# Lpxn (Leupaxin) in Rattus norvegicus

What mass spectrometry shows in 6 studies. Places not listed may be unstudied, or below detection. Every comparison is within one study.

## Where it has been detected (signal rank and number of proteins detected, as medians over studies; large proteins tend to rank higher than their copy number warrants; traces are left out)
* thymus | no. 800 of 3800 (1 study)
* NR8383 cells | no. 1400 of 6000 (1 study)
* kidney | no. 4300 of 7600 (2 studies, 4300 to 4400)

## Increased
* hippocampus of young (1.5-month-old) male rats | NHE6 knockout vs wild type | 1.4× (n=7)
* hippocampus of 8.5-month-old male rats | NHE6 knockout vs wild type | 1.4× (n=7)

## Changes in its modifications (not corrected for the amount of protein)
* S54 phosphorylation (Q5M852): kidney of Wistar rats | cyclosporine A (3 days) vs saline vehicle | 1.4× higher (n=4)